**RRM2 (Ribonucleotide reductase regulatory subunit M2), Canis lupus [E2R7H9]**

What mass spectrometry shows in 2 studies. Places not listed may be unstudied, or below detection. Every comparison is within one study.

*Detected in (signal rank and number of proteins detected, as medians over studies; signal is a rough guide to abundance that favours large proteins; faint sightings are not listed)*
endothelial colony-forming cells  rank 3800 of 7200 (1 study)

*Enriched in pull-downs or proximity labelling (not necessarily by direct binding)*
streptavidin pull-downs of APEX2 proximity-labelled proteins from MDCK-II cells | Pals1-APEX2-EGFP with H2O2 (0 min) vs no-peroxide control | quantified only in Pals1 0 min (n=3)
streptavidin pull-downs of APEX2 proximity-labelled proteins from MDCK-II cells | Pals1-APEX2-EGFP (0 min) vs NES-APEX2 control | 2.2× (n=4)